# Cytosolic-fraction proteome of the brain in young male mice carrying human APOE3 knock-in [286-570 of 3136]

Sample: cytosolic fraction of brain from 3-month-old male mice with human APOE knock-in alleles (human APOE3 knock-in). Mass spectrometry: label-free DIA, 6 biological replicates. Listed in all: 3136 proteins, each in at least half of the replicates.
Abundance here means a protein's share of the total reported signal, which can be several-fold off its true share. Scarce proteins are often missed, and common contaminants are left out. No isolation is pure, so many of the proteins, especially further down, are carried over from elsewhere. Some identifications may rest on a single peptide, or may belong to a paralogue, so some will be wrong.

Gene,Protein name,Share (%),Seen in,Usual location
Cct2,T-complex protein 1 subunit beta,0.05,6/6,cytoplasm
Pcbp1,Poly(rC)-binding protein 1,0.05,6/6,nucleus and cytoplasm
Hnrnpk,Heterogeneous nuclear ribonucleoprotein K,0.05,6/6,cytoplasm and nucleus
Ptpa,Serine/threonine-protein phosphatase 2A activator,0.05,6/6,cytoplasm and nucleus
Grhpr,Glyoxylate reductase/hydroxypyruvate reductase,0.05,6/6,
Tln1,Talin-1,0.05,6/6,cell projection and ruffle membrane
Ptms,Parathymosin,0.05,6/6,
Stx1b,Syntaxin-1B,0.05,6/6,membrane
Gsta4,Glutathione S-transferase A4,0.049,6/6,cytoplasm
Ddx39b,Spliceosome RNA helicase Ddx39b,0.049,6/6,nucleus and cytoplasm
Phf24,PHD finger protein 24,0.049,6/6,
Psmd14,26S proteasome non-ATPase regulatory subunit 14,0.049,6/6,
Capzb,F-actin-capping protein subunit beta,0.049,6/6,cytoplasm and cytoskeleton
Actr3b,Actin-related protein 3B,0.049,6/6,cytoplasm and cytoskeleton
Ube2l3,Ubiquitin-conjugating enzyme E2 L3,0.049,6/6,nucleus and cytoplasm
Cct8,T-complex protein 1 subunit theta,0.048,6/6,cytoplasm and cytoskeleton
Etfa,"Electron transfer flavoprotein subunit alpha, mitochondrial",0.048,6/6,mitochondrion
Cct4,T-complex protein 1 subunit delta,0.048,6/6,cytoplasm and melanosome
Tcp1,T-complex protein 1 subunit alpha,0.048,6/6,cytoplasm and cytosol
Gars1,Glycine--tRNA ligase,0.048,6/6,cytoplasm and mitochondrion
Vat1l,Synaptic vesicle membrane protein VAT-1 homolog-like,0.048,6/6,
Ahcy,Adenosylhomocysteinase,0.048,6/6,cytoplasm and melanosome
Camkk2,Calcium/calmodulin-dependent protein kinase kinase 2,0.047,6/6,nucleus and cytoplasm
Arpc5,Actin-related protein 2/3 complex subunit 5,0.047,6/6,cytoplasm and cytoskeleton
Pde1b,"Dual specificity calcium/calmodulin-dependent 3',5'-cyclic nucleotide phosphodiesterase 1B",0.047,6/6,cytoplasm and cytosol
Tnr,Tenascin-R,0.047,6/6,secreted and extracellular space
Etfb,Electron transfer flavoprotein subunit beta,0.047,6/6,mitochondrion
Diras2,GTP-binding protein Di-Ras2,0.047,6/6,cell membrane
Mapk1,Mitogen-activated protein kinase 1,0.047,6/6,cytoplasm and cytoskeleton
Hspa5,Endoplasmic reticulum chaperone BiP,0.047,6/6,endoplasmic reticulum and melanosome
Tst,Thiosulfate sulfurtransferase,0.046,6/6,mitochondrion
Coro1a,Coronin-1A,0.046,6/6,cytoplasm and cytoskeleton
Map1b,Microtubule-associated protein 1B,0.046,6/6,cytoplasm and cytoskeleton
Ppp1r1b,Protein phosphatase 1 regulatory subunit 1B,0.046,6/6,cytoplasm
Txnl1,Thioredoxin-like protein 1,0.046,6/6,cytoplasm and nucleus
Rab6a,Ras-related protein Rab-6A,0.046,6/6,Golgi and cytoplasmic vesicle
Hsph1,Heat shock protein 105 kDa,0.046,6/6,cytoplasm and nucleus
Prdx3,"Thioredoxin-dependent peroxide reductase, mitochondrial",0.046,6/6,mitochondrion and cytoplasm
Hspa9,"Stress-70 protein, mitochondrial",0.045,6/6,mitochondrion and nucleus
Hagh,"Hydroxyacylglutathione hydrolase, mitochondrial",0.045,6/6,mitochondrion and cytoplasm
Selenbp1,Methanethiol oxidase,0.045,6/6,nucleus and cytoplasm
Csrp1,Cysteine and glycine-rich protein 1,0.045,6/6,nucleus
Sucla2,"Succinate--CoA ligase [ADP-forming] subunit beta, mitochondrial",0.045,6/6,mitochondrion
Dlst,"Dihydrolipoyllysine-residue succinyltransferase component of 2-oxoglutarate dehydrogenase complex, mitochondrial",0.044,6/6,mitochondrion and nucleus
Lap3,Cytosol aminopeptidase,0.044,6/6,cytoplasm
Ppp1cb,Serine/threonine-protein phosphatase PP1-beta catalytic subunit,0.044,6/6,cytoplasm and nucleus
Rps25,Small ribosomal subunit protein eS25,0.044,6/6,cytoplasm
Vps35,Vacuolar protein sorting-associated protein 35,0.044,6/6,cytoplasm and membrane
Esd,S-formylglutathione hydrolase,0.044,6/6,cytoplasm and cytoplasmic vesicle
Lgalsl,Galectin-related protein,0.044,6/6,
Aldh6a1,"Methylmalonate-semialdehyde/malonate-semialdehyde dehydrogenase [acylating], mitochondrial",0.044,6/6,mitochondrion
Etnppl,Ethanolamine-phosphate phospho-lyase,0.044,6/6,mitochondrion
Sumo2,Small ubiquitin-related modifier 2,0.044,6/6,nucleus and pml body
Fth1,Ferritin heavy chain,0.044,6/6,cytoplasm and cytoplasmic vesicle
Mthfd1,"C-1-tetrahydrofolate synthase, cytoplasmic",0.044,6/6,cytoplasm
Rab10,Ras-related protein Rab-10,0.044,6/6,cytoplasmic vesicle membrane and Golgi
Pip4k2b,Phosphatidylinositol 5-phosphate 4-kinase type-2 beta,0.044,6/6,endoplasmic reticulum and cell membrane
H2bc7,Histone H2B type 1-F/J/L,0.043,6/6,nucleus and chromosome
Ncan,Neurocan core protein,0.043,6/6,secreted
Pitpna,Phosphatidylinositol transfer protein alpha isoform,0.043,6/6,cytoplasm and nucleus
Phyhip,Phytanoyl-CoA hydroxylase-interacting protein,0.043,6/6,
Rpl22,Large ribosomal subunit protein eL22,0.043,6/6,cytoplasm
Pgm2l1,"Glucose 1,6-bisphosphate synthase",0.043,6/6,cytoplasm and cytosol
Pip5k1c,Phosphatidylinositol 4-phosphate 5-kinase type-1 gamma,0.043,6/6,cell membrane and endomembrane system
Sptan1,"Spectrin alpha chain, non-erythrocytic 1",0.042,6/6,cytoplasm and cytoskeleton
Pacsin1,Protein kinase C and casein kinase substrate in neurons protein 1,0.042,6/6,cytoplasm and cell projection
Cct3,T-complex protein 1 subunit gamma,0.042,6/6,cytoplasm
Myo5a,Unconventional myosin-Va,0.042,6/6,
Rab5a,Ras-related protein Rab-5A,0.042,6/6,cell membrane and early endosome membrane
Ncam1,Neural cell adhesion molecule 1,0.042,6/6,cell membrane
Camkv,CaM kinase-like vesicle-associated protein,0.042,6/6,cell membrane and cytoplasmic vesicle membrane
Pfkl,"ATP-dependent 6-phosphofructokinase, liver type",0.042,6/6,cytoplasm
Aldh5a1,"Succinate-semialdehyde dehydrogenase, mitochondrial",0.042,6/6,mitochondrion
Epdr1,Mammalian ependymin-related protein 1,0.042,6/6,lysosome and secreted
Psmc1,26S proteasome regulatory subunit 4,0.042,6/6,cytoplasm and nucleus
S100b,Protein S100-B,0.041,6/6,cytoplasm and nucleus
Rpsa,Small ribosomal subunit protein uS2,0.041,6/6,cell membrane and cytoplasm
Glrx,Glutaredoxin-1,0.041,6/6,cytoplasm
Fasn,Fatty acid synthase,0.041,6/6,cytoplasm and melanosome
Oxr1,Oxidation resistance protein 1,0.041,6/6,mitochondrion and nucleus
Prkar2b,cAMP-dependent protein kinase type II-beta regulatory subunit,0.041,6/6,cytoplasm and cell membrane
Gstt3,Glutathione S-transferase theta-3,0.041,6/6,cytoplasm
Gsto1,Glutathione S-transferase omega-1,0.041,6/6,cytoplasm and cytosol
Anp32a,Acidic leucine-rich nuclear phosphoprotein 32 family member A,0.041,6/6,nucleus and cytoplasm
Hk1,Hexokinase-1,0.041,6/6,mitochondrion and cytoplasm
Aldh2,"Aldehyde dehydrogenase, mitochondrial",0.04,6/6,mitochondrion
Dnm3,Dynamin-3,0.04,6/6,cytoplasm and cytoskeleton
Atp6v1d,V-type proton ATPase subunit D,0.04,6/6,membrane and cytoplasmic vesicle
Napg,Gamma-soluble NSF attachment protein,0.04,6/6,membrane and Golgi
Pcmt1,Protein-L-isoaspartate(D-aspartate) O-methyltransferase,0.04,6/6,cytoplasm and cytosol
Ogdh,2-oxoglutarate dehydrogenase complex component E1,0.04,6/6,mitochondrion and nucleus
Idh2,"Isocitrate dehydrogenase [NADP], mitochondrial",0.04,6/6,mitochondrion
Ppp2r2a,Serine/threonine-protein phosphatase 2A 55 kDa regulatory subunit B alpha isoform,0.04,6/6,
Septin3,Neuronal-specific septin-3,0.04,6/6,cytoplasm and cytoskeleton
Aars1,"Alanine--tRNA ligase, cytoplasmic",0.04,6/6,cytoplasm and nucleus
Sptbn1,"Spectrin beta chain, non-erythrocytic 1",0.04,6/6,cytoplasm and cytoskeleton
Hmgb1,High mobility group protein B1,0.04,6/6,nucleus and cytoplasm
Pls3,Plastin-3,0.04,6/6,cytoplasm
Gls,"Glutaminase kidney isoform, mitochondrial",0.04,6/6,mitochondrion and cytoplasm
Pabpc1,Polyadenylate-binding protein 1,0.039,6/6,cytoplasm and stress granule
Srm,Spermidine synthase,0.039,6/6,
Plp1,Myelin proteolipid protein,0.039,6/6,cell membrane and myelin membrane
Cap2,Adenylyl cyclase-associated protein 2,0.039,6/6,cell membrane
Actr1a,Alpha-centractin,0.039,6/6,cytoplasm and cytoskeleton
Actr1b,Beta-centractin,0.039,6/6,cytoplasm and cytoskeleton
Nme2,Nucleoside diphosphate kinase B,0.039,6/6,cytoplasm and cell projection
Cdk5,Cyclin-dependent kinase 5,0.039,6/6,nucleus and cytoplasm
Rps9,Small ribosomal subunit protein uS4,0.039,6/6,cytoplasm and nucleus
Ahsa1,Activator of 90 kDa heat shock protein ATPase homolog 1,0.039,6/6,cytoplasm and cytosol
Mapk10,Mitogen-activated protein kinase 10,0.038,6/6,cytoplasm and membrane
Acyp1,Acylphosphatase-1,0.038,6/6,
Suclg1,"Succinate--CoA ligase [ADP/GDP-forming] subunit alpha, mitochondrial",0.038,6/6,mitochondrion
Uchl3,Ubiquitin carboxyl-terminal hydrolase isozyme L3,0.038,6/6,cytoplasm
Psma3,Proteasome subunit alpha type-3,0.038,6/6,cytoplasm and nucleus
Tpm1,Tropomyosin alpha-1 chain,0.038,6/6,cytoplasm and cytoskeleton
Rps3,Small ribosomal subunit protein uS3,0.038,6/6,cytoplasm and nucleus
Mtpn,Myotrophin,0.038,6/6,cytoplasm and nucleus
Pafah1b3,Platelet-activating factor acetylhydrolase IB subunit alpha1,0.038,6/6,cytoplasm
Glod4,Glyoxalase domain-containing protein 4,0.038,6/6,mitochondrion
Rab5c,Ras-related protein Rab-5C,0.038,6/6,cell membrane and early endosome membrane
Rab7a,Ras-related protein Rab-7a,0.038,6/6,cytoplasmic vesicle and phagosome membrane
Gsr,"Glutathione reductase, mitochondrial",0.038,6/6,mitochondrion and cytoplasm
Pgls,6-phosphogluconolactonase,0.038,6/6,cytoplasm
Hdhd2,Haloacid dehalogenase-like hydrolase domain-containing protein 2,0.038,6/6,
Spr,Sepiapterin reductase,0.037,6/6,cytoplasm
Dnajc6,Auxilin,0.037,6/6,cytoplasmic vesicle and clathrin-coated vesicle
Fau,Ubiquitin-like FUBI-ribosomal protein eS30 fusion protein,0.037,6/6,nucleus and cytoplasm
Rufy3,Protein RUFY3,0.037,6/6,cytoplasm and endomembrane system
Atp5f1a,"ATP synthase F(1) complex subunit alpha, mitochondrial",0.037,6/6,mitochondrion and cell membrane
Plcb1,"1-phosphatidylinositol 4,5-bisphosphate phosphodiesterase beta-1",0.037,6/6,nucleus and cytoplasm
Rab17,Ras-related protein Rab-17,0.037,3/6,recycling endosome membrane and melanosome
Slc1a2,Excitatory amino acid transporter 2,0.037,6/6,cell membrane
Hadha,"Trifunctional enzyme subunit alpha, mitochondrial",0.037,6/6,mitochondrion
Mapre3,Microtubule-associated protein RP/EB family member 3,0.036,6/6,cytoplasm and cytoskeleton
Pgrmc1,Membrane-associated progesterone receptor component 1,0.036,6/6,microsome membrane and endoplasmic reticulum
Txndc17,Thioredoxin domain-containing protein 17,0.036,6/6,cytoplasm
Get3,ATPase GET3,0.036,6/6,cytoplasm and endoplasmic reticulum
Atp5f1b,"ATP synthase F(1) complex catalytic subunit beta, mitochondrial",0.036,6/6,mitochondrion
Slc30a3,Probable proton-coupled zinc antiporter SLC30A3,0.036,6/6,cytoplasmic vesicle and secretory vesicle
Cct7,T-complex protein 1 subunit eta,0.036,6/6,cytoplasm
Psmb6,Proteasome subunit beta type-6,0.036,6/6,cytoplasm and nucleus
Hnrnpd,Heterogeneous nuclear ribonucleoprotein D0,0.036,6/6,nucleus and cytoplasm
Psma4,Proteasome subunit alpha type-4,0.036,6/6,cytoplasm and nucleus
Ube2m,NEDD8-conjugating enzyme Ubc12,0.036,6/6,
Nsfl1c,NSFL1 cofactor p47,0.036,6/6,nucleus and Golgi
Wars1,"Tryptophan--tRNA ligase, cytoplasmic",0.036,6/6,cytoplasm
Rps16,Small ribosomal subunit protein uS9,0.036,6/6,cytoplasm and nucleus
Ppme1,Protein phosphatase methylesterase 1,0.036,6/6,
Fkbp4,Peptidyl-prolyl cis-trans isomerase FKBP4,0.036,6/6,cytoplasm and cytosol
Nt5c,"5'(3')-deoxyribonucleotidase, cytosolic type",0.036,6/6,cytoplasm
Ca8,Carbonic anhydrase-related protein,0.036,6/6,
Hectd3,E3 ubiquitin-protein ligase HECTD3,0.035,6/6,cytoplasm and perinuclear region
Ube2o,(E3-independent) E2 ubiquitin-conjugating enzyme UBE2O,0.035,6/6,cytoplasm and nucleus
Rpl13,Large ribosomal subunit protein eL13,0.035,6/6,cytoplasm
Tollip,Toll-interacting protein,0.035,6/6,cytoplasm and endosome
Ddb1,DNA damage-binding protein 1,0.035,6/6,cytoplasm and nucleus
Pcbp2,Poly(rC)-binding protein 2,0.035,6/6,nucleus and cytoplasm
Pclo,Protein piccolo,0.035,6/6,presynaptic active zone
Cap1,Adenylyl cyclase-associated protein 1,0.035,6/6,cell membrane
Tpm3,Tropomyosin alpha-3 chain,0.035,6/6,cytoplasm and cytoskeleton
Gps1,COP9 signalosome complex subunit 1,0.035,6/6,cytoplasm and nucleus
Clta,Clathrin light chain A,0.035,6/6,cytoplasmic vesicle membrane and membrane
Acat1,"Acetyl-CoA acetyltransferase, mitochondrial",0.035,6/6,mitochondrion
Nherf1,Na(+)/H(+) exchange regulatory cofactor NHE-RF1,0.035,6/6,cytoplasm and apical cell membrane
Vat1,Synaptic vesicle membrane protein VAT-1 homolog,0.035,6/6,cytoplasm and mitochondrion
Rps18,Small ribosomal subunit protein uS13,0.035,6/6,cytoplasm
Txnrd1,"Thioredoxin reductase 1, cytoplasmic",0.034,6/6,cytoplasm
Acot9,"Acyl-coenzyme A thioesterase 9, mitochondrial",0.034,6/6,mitochondrion
Rplp2,Large ribosomal subunit protein P2,0.034,6/6,
Hnrnpa2b1,Heterogeneous nuclear ribonucleoproteins A2/B1,0.034,6/6,nucleus and nucleoplasm
Basp1,Brain acid soluble protein 1,0.034,6/6,cell membrane and cell projection
Mat2b,Methionine adenosyltransferase 2 subunit beta,0.034,6/6,
Pc,"Pyruvate carboxylase, mitochondrial",0.034,6/6,mitochondrion
Dlat,"Dihydrolipoyllysine-residue acetyltransferase component of pyruvate dehydrogenase complex, mitochondrial",0.034,6/6,mitochondrion
Aak1,AP2-associated protein kinase 1,0.033,6/6,cell membrane and membrane
Hspa1a,Heat shock 70 kDa protein 1A,0.033,6/6,cytoplasm and nucleus
Hnrnpu,Heterogeneous nuclear ribonucleoprotein U,0.033,6/6,nucleus and chromosome
Glrx3,Glutaredoxin-3,0.033,6/6,cytoplasm and cytosol
Septin6,Septin-6,0.033,6/6,cytoplasm and cytoskeleton
Tpt1,Translationally-controlled tumor protein,0.033,6/6,cytoplasm
Aldh1a1,Aldehyde dehydrogenase 1A1,0.033,6/6,cytoplasm and cytosol
Ugp2,UTP--glucose-1-phosphate uridylyltransferase,0.033,6/6,cytoplasm
Omg,Oligodendrocyte-myelin glycoprotein,0.033,6/6,cell membrane
Rpl18,Large ribosomal subunit protein eL18,0.033,6/6,cytoplasm and cytosol
Dmxl2,DmX-like protein 2,0.033,6/6,cytoplasmic vesicle and secretory vesicle
Snap25,Synaptosomal-associated protein 25,0.032,6/6,cytoplasm and perinuclear region
G6pdx,Glucose-6-phosphate 1-dehydrogenase X,0.032,6/6,cytoplasm and cytosol
Tom1l2,TOM1-like protein 2,0.032,6/6,
Uqcrc2,"Cytochrome b-c1 complex subunit 2, mitochondrial",0.032,6/6,mitochondrion
Syt5,Synaptotagmin-5,0.032,6/6,cytoplasmic vesicle and secretory vesicle
Psmb4,Proteasome subunit beta type-4,0.032,6/6,cytoplasm and nucleus
Septin5,Septin-5,0.032,6/6,cytoplasm and cytoskeleton
Ahcyl2,Putative adenosylhomocysteinase 3,0.032,6/6,cytoplasm and microsome
Enoph1,Enolase-phosphatase E1,0.032,6/6,cytoplasm and nucleus
Vamp2,Vesicle-associated membrane protein 2,0.032,6/6,cytoplasmic vesicle and secretory vesicle
Arpc3,Actin-related protein 2/3 complex subunit 3,0.032,6/6,cytoplasm and cytoskeleton
Prkacb,cAMP-dependent protein kinase catalytic subunit beta,0.032,6/6,cytoplasm and cell membrane
Lta4h,Leukotriene A-4 hydrolase,0.032,6/6,cytoplasm
Ppp2ca,Serine/threonine-protein phosphatase 2A catalytic subunit alpha isoform,0.032,3/6,cytoplasm and nucleus
Hspa2,Heat shock-related 70 kDa protein 2,0.031,6/6,cytoplasm and cytoskeleton
Usp14,Ubiquitin carboxyl-terminal hydrolase 14,0.031,6/6,cytoplasm and cell membrane
Dctn4,Dynactin subunit 4,0.031,6/6,cytoplasm and cytoskeleton
Dynlrb1,Dynein light chain roadblock-type 1,0.031,6/6,cytoplasm and cytoskeleton
Add1,Alpha-adducin,0.031,6/6,cytoplasm and cytoskeleton
Psmb5,Proteasome subunit beta type-5,0.031,6/6,cytoplasm and nucleus
Dnm2,Dynamin-2,0.031,6/6,cytoplasm and cytoskeleton
Mapk3,Mitogen-activated protein kinase 3,0.031,6/6,cytoplasm and nucleus
Crk,Adapter molecule crk,0.031,6/6,cytoplasm and cell membrane
Kif21a,Kinesin-like protein KIF21A,0.031,6/6,cytoplasm and cytoskeleton
Rps10,Small ribosomal subunit protein eS10,0.031,6/6,cytoplasm and nucleus
Rack1,Small ribosomal subunit protein RACK1,0.031,6/6,cell membrane and cytoplasm
Psmc4,26S proteasome regulatory subunit 6B,0.03,6/6,cytoplasm and nucleus
Acot2,"Acyl-coenzyme A thioesterase 2, mitochondrial",0.03,6/6,mitochondrion
Rab2a,Ras-related protein Rab-2A,0.03,6/6,endoplasmic reticulum and melanosome
Atic,Bifunctional purine biosynthesis protein ATIC,0.03,6/6,cytoplasm and cytosol
Dars1,"Aspartate--tRNA ligase, cytoplasmic",0.03,6/6,cytoplasm
Rpl14,Large ribosomal subunit protein eL14,0.03,6/6,cytoplasm
Eef1d,Elongation factor 1-delta,0.03,6/6,nucleus
Prps1,Ribose-phosphate pyrophosphokinase 1,0.03,6/6,
Rps6,Small ribosomal subunit protein eS6,0.03,6/6,cytoplasm and nucleus
Cct6a,T-complex protein 1 subunit zeta,0.03,6/6,cytoplasm
Acadl,"Long-chain specific acyl-CoA dehydrogenase, mitochondrial",0.03,6/6,mitochondrion
Ap1b1,AP-1 complex subunit beta-1,0.03,6/6,cytoplasmic vesicle and clathrin-coated vesicle membrane
Ubqln1,Ubiquilin-1,0.03,6/6,nucleus and cytoplasm
Pgd,"6-phosphogluconate dehydrogenase, decarboxylating",0.029,6/6,cytoplasm
Kif5c,Kinesin heavy chain isoform 5C,0.029,6/6,cytoplasm and cytoskeleton
Arhgap1,Rho GTPase-activating protein 1,0.029,6/6,cytoplasm
Rpl7,Large ribosomal subunit protein uL30,0.029,6/6,cytoplasm
Bcat1,"Branched-chain-amino-acid aminotransferase, cytosolic",0.029,6/6,cytoplasm
Srr,Serine racemase,0.029,6/6,
Snx12,Sorting nexin-12,0.029,6/6,membrane
Rplp1,Large ribosomal subunit protein P1,0.029,6/6,
Rps13,Small ribosomal subunit protein uS15,0.029,6/6,cytoplasm and nucleus
Sh3glb2,Endophilin-B2,0.029,6/6,cytoplasm
Mpi,Mannose-6-phosphate isomerase,0.029,6/6,cytoplasm
Hadh,"Hydroxyacyl-coenzyme A dehydrogenase, mitochondrial",0.029,6/6,mitochondrion and nucleus
Eif4h,Eukaryotic translation initiation factor 4H,0.029,6/6,cytoplasm and perinuclear region
Acaa2,"3-ketoacyl-CoA thiolase, mitochondrial",0.029,6/6,mitochondrion
Psmd3,26S proteasome non-ATPase regulatory subunit 3,0.029,6/6,
Cab39,Calcium-binding protein 39,0.029,6/6,cytoplasm
Khsrp,Far upstream element-binding protein 2,0.028,6/6,nucleus and cytoplasm
Kpnb1,Importin subunit beta-1,0.028,6/6,cytoplasm and nucleus
Nars1,"Asparagine--tRNA ligase, cytoplasmic",0.028,6/6,cytoplasm
Cct5,T-complex protein 1 subunit epsilon,0.028,6/6,cytoplasm and cytoskeleton
Ppp1ca,Serine/threonine-protein phosphatase PP1-alpha catalytic subunit,0.028,6/6,cytoplasm and nucleus
Nptn,Neuroplastin,0.028,6/6,cell membrane and postsynaptic density
Tbcb,Tubulin-folding cofactor B,0.028,6/6,cytoplasm and cytoskeleton
Ganab,Neutral alpha-glucosidase AB,0.028,6/6,endoplasmic reticulum and Golgi
Dync1li1,Cytoplasmic dynein 1 light intermediate chain 1,0.028,6/6,cytoplasm and chromosome
Rps3a,Small ribosomal subunit protein eS1,0.028,6/6,cytoplasm and nucleus
Purb,Transcriptional regulator protein Pur-beta,0.028,6/6,nucleus
Cacybp,Calcyclin-binding protein,0.028,6/6,nucleus and cytoplasm
Echs1,"Enoyl-CoA hydratase, mitochondrial",0.028,6/6,mitochondrion
Atp6v0c,V-type proton ATPase 16 kDa proteolipid subunit c,0.028,6/6,cytoplasmic vesicle and clathrin-coated vesicle membrane
Cstb,Cystatin-B,0.028,6/6,cytoplasm
Gmps,GMP synthase [glutamine-hydrolyzing],0.028,6/6,cytoplasm and cytosol
Rpl6,Large ribosomal subunit protein eL6,0.028,6/6,cytoplasm and cytosol
Nutf2,Nuclear transport factor 2,0.028,6/6,cytoplasm and cytosol
Acsf2,"Medium-chain acyl-CoA ligase ACSF2, mitochondrial",0.028,6/6,mitochondrion
Slc17a7,Vesicular glutamate transporter 1,0.027,6/6,cytoplasmic vesicle and secretory vesicle
Skp1,S-phase kinase-associated protein 1,0.027,6/6,
Ehd3,EH domain-containing protein 3,0.027,6/6,recycling endosome membrane and cell membrane
Pygl,"Glycogen phosphorylase, liver form",0.027,6/6,cytoplasm and cytosol
Taldo1,Transaldolase,0.027,6/6,nucleus and cytoplasm
Lrrc47,Leucine-rich repeat-containing protein 47,0.027,6/6,
Rab37,Ras-related protein Rab-37,0.027,6/6,cytoplasmic vesicle and cell projection
Ranbp1,Ran-specific GTPase-activating protein,0.027,6/6,
Thop1,Thimet oligopeptidase,0.027,6/6,cytoplasm
Sec31a,Protein transport protein Sec31A,0.027,6/6,cytoplasm and cytoplasmic vesicle
Tln2,Talin-2,0.027,6/6,cytoplasm and cell junction
Aldh7a1,Alpha-aminoadipic semialdehyde dehydrogenase,0.027,6/6,cytoplasm and cytosol
Rpl27,Large ribosomal subunit protein eL27,0.027,6/6,cytoplasm and cytosol
Dctn1,Dynactin subunit 1,0.027,6/6,cytoplasm and cytoskeleton
Cops8,COP9 signalosome complex subunit 8,0.027,6/6,cytoplasm and nucleus
Coro1b,Coronin-1B,0.027,6/6,cytoplasm and cytoskeleton
Psma5,Proteasome subunit alpha type-5,0.027,6/6,cytoplasm and nucleus
Ncl,Nucleolin,0.027,6/6,nucleus and nucleolus
Rps7,Small ribosomal subunit protein eS7,0.027,6/6,cytoplasm and cytoskeleton
Osbpl1a,Oxysterol-binding protein-related protein 1,0.027,6/6,late endosome
Arl3,ADP-ribosylation factor-like protein 3,0.027,6/6,Golgi and cytoplasm
Vapa,Vesicle-associated membrane protein-associated protein A,0.027,6/6,endoplasmic reticulum and cell membrane
Ank2,Ankyrin-2,0.026,6/6,cytoplasm and cytoskeleton
Cyfip2,Cytoplasmic FMR1-interacting protein 2,0.026,6/6,cytoplasm and nucleus
Cops6,COP9 signalosome complex subunit 6,0.026,6/6,cytoplasm and nucleus
Nefh,Neurofilament heavy polypeptide,0.026,6/6,cytoplasm and cytoskeleton